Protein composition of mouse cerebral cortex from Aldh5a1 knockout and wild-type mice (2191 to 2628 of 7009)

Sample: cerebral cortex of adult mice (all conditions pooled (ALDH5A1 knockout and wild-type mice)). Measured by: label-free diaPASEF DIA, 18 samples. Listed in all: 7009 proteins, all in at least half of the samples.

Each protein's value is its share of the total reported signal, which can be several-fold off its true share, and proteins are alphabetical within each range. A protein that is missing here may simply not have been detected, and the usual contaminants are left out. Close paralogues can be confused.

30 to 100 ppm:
- Abcf1
- Abcg2
- Abhd12
- Abhd5
- Acad8
- Acin1
- Acot11
- Acss2
- Adgrb1
- Adgrl3
- Adhfe1
- Adprs
- Agpat3
- Aip
- Ajm1
- Akr1b10
- Akr7a2
- Alad
- Aldh1l2
- Aldh9a1
- Alg10b
- Ankrd13d
- Ankrd46
- Ap1s1
- Aplp1
- Apoa4
- Arfgef3
- Arhgap23
- Arhgap35
- Arhgap44
- Arhgef7
- Arl15
- Arpin
- Asah1
- Asl
- Aspscr1
- Ass1
- Atg3
- Atg4b
- Atg9a
- Atp1b3
- Atp6ap2
- Atp9a
- Bckdha
- Bcs1l
- Bpgm
- Brsk2
- Bscl2
- C2cd4c
- Cacnb3
- Camk1
- Camk2n2
- Capns1
- Cars1
- Castor2
- Cbs
- Cbx1
- Ccdc136
- Ccdc47
- Ccsap
- Cd9
- Cdh6
- Cdv3
- Cers1
- Chmp1a
- Chrm1
- Ciao2b
- Ckap5
- Clcn3
- Clptm1
- Cluh
- Cmip
- Cmtm4
- Cnn3
- Cnr1
- Coa3
- Coa7
- Col4a1
- Commd8
- Coq9
- Coro2a
- Cplx3
- Crkl
- Crtc1
- Cryl1
- Cryz
- Csnk1g2
- Csnk2a2
- Cyb5b
- Cygb
- Cyld
- Cyp2d22
- Dag1
- Dcaf7
- Dctn4
- Dctn5
- Ddx46
- Denr
- Derl1
- Dgkh
- Dgki
- Dlgap1
- Dmac2l
- Dmwd
- Dnajb2
- Dnajc7
- Dusp23
- Ebp
- Eci2
- Edf1
- Eef1akmt1
- Eef1e1
- Efr3b
- Eif1
- Eif3h
- Eif3i
- Eif3m
- Eif4a3
- Elfn2
- Elmo2
- Emc3
- Emc7
- Enah
- Enpp2
- Enpp6
- Entpd2
- Eps15l1
- Eri3
- Etf1
- Exoc4
- Fam120c
- Fam162a
- Fdps
- Fga
- Fhl1
- Fkbp8
- Flrt3
- Fnbp1
- Fry
- Fubp3
- Fxr1
- Fyn
- Gaa
- Gabarapl2
- Gabrg2
- Gamt
- Gbe1
- Gbp9
- Gcat
- Gclm
- Gfus
- Ggct
- Git2
- Gmpr
- Gnpda1
- Golga7
- Gpc4
- Gpc6
- Gpsm1
- Grm5
- Grm7
- Gstz1
- Gucy1a1
- Haghl
- Hdlbp
- Hebp1
- Hip1
- Hip1r
- Hmox2
- Hsd17b11
- Hsdl2
- Hspb1
- Hspbp1
- Iars1
- Iars2
- Ier3ip1
- Impdh2
- Inpp5a
- Ipo4
- Itm2c
- Jpt1
- Kars1
- Kbtbd11
- Kcnd1
- Kif1a
- Kif1b
- Kif21a
- Kif3a
- Kif3c
- Kirrel2
- Kpna1
- Kpna4
- Kpna6
- Lactb
- Lamp2
- Lamp5
- Lamtor3
- Llgl1
- Lrfn5
- Lrrc47
- Lsm14a
- Lsm4
- Lyrm4
- Magee1
- Map2k6
- Mapk7
- Mbnl2
- Mboat7
- Mcrip1
- Me2
- Mecr
- Mettl26
- Mical3
- Mlst8
- Mmab
- Mrpl17
- Mrpl18
- Mrpl37
- Mrpl38
- Mrpl53
- Mrpl55
- Mrps10
- Mrrf
- Mrtfb
- Mtcl1
- Mtdh
- Mtmr2
- Mtor
- Mvb12b
- Mydgf
- Myl9
- Nav1
- Ncstn
- Ndel1
- Ndufaf1
- Ndufb1
- Necab2
- Necap2
- Nectin1
- Nit1
- Nop56
- Nrn1
- Nrxn3
- Nsdhl
- Nt5c3a
- Nudcd1
- Osbp
- Osgep
- P2ry12
- Palmd
- Pcbd1
- Pcbp3
- Pcdh7
- Pck2
- Pcyox1l
- Pcyt1b
- Pdap1
- Pdcd6ip
- Pde4b
- Pde4d
- Pdia4
- Pdzd11
- Pgam2
- Pgap1
- Pgbd5
- Pkia
- Plrg1
- Plxnb1
- Ppfia2
- Ppih
- Ppp1r21
- Ppp2r5a
- Ppp2r5b
- Ppp2r5c
- Ppt1
- Preb
- Prodh
- Prpsap2
- Ptcd3
- Ptgr3
- Ptn
- Ptprs
- Pvalb
- Pycr3
- Rab22a
- Rab23
- Rab30
- Rab31
- Rab33b
- Rab3gap1
- Rab9a
- Rabggta
- Ralb
- Raly
- Ranbp3
- Rap1gap2
- Rap2c
- Rapgef2
- Raph1
- Rasgrf1
- Rasgrf2
- Rbfox3
- Rcc2
- Rcn1
- Rheb
- Rhof
- Rhot2
- Rimoc1
- Rps15
- Rptor
- Rragd
- Rsu1
- Rtn4rl2
- Ruvbl2
- S100a1
- Sae1
- Satb1
- Scfd2
- Scg3
- Scg5
- Scn3b
- Scrg1
- Sdr39u1
- Sec23ip
- Selenbp1
- Septin4
- Serpina1d
- Serpinh1
- Sh2b1
- Sh3kbp1
- Shisa7
- Shisa9
- Sidt1
- Sik3
- Sipa1l1
- Skt
- Slc25a13
- Slc25a51
- Slc27a4
- Slc35b1
- Slc39a6
- Slc44a1
- Slc9a1
- Smap1
- Smarcc2
- Smarce1
- Smim8
- Smu1
- Snrnp200
- Snrnp40
- Snrnp70
- Snrpb2
- Snrpf
- Snx17
- Snx2
- Spcs1
- Spire1
- Sptbn4
- Sqstm1
- Srrm2
- Srsf2
- Srsf4
- Srsf5
- Stk24
- Stk25
- Stk26
- Stk32c
- Strip1
- Stt3a
- Suclg2
- Suox
- Taco1
- Tamm41
- Tars3
- Tax1bp1
- Tbcc
- Tecpr1
- Tenm2
- Timm10b
- Timm22
- Timm44
- Timm8b
- Tjp2
- Tm9sf4
- Tmem119
- Tmem121b
- Tmem132b
- Tmem14c
- Tmem163
- Tmem178b
- Tmem205
- Tmem254
- Tmem43
- Tmem9b
- Tnpo1
- Tnpo2
- Tnpo3
- Tom1
- Tpbg
- Tpm4
- Trappc10
- Trappc6b
- Tsc22d3
- Tsfm
- Tspan2
- Tsr2
- Ttc19
- Ttc7b
- Ttc9b
- Ttyh3
- Tubg1
- Tusc2
- Ube2a
- Ube2h
- Ube2q1
- Ube2r2
- Ubfd1
- Ubtd2
- Ubxn6
- Ugp2
- Unc119
- Usp7
- Vamp4
- Vcam1
- Vipas39
- Vldlr
- Vps52
- Wasl
- Wdr48
- Wipi2
- Xpo1
- Yme1l1
- Ythdf2
- Ythdf3
- Zfr
- Znf148
- Znf207
- Zranb2